Mitochondrial calcium uptake 2 (MICU2), Chlorocebus sabaeus

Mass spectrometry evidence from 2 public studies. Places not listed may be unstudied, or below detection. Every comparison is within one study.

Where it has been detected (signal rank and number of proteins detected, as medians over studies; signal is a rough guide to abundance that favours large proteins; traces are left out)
Vero E6 cells — #3700 of 6100 (1 study)
COS-7 cells — #4700 of 7900 (1 study)

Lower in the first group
SARS-CoV-2 infection (24 h) vs mock, in Vero E6 African green monkey kidney cells: 1.6-fold (n=3)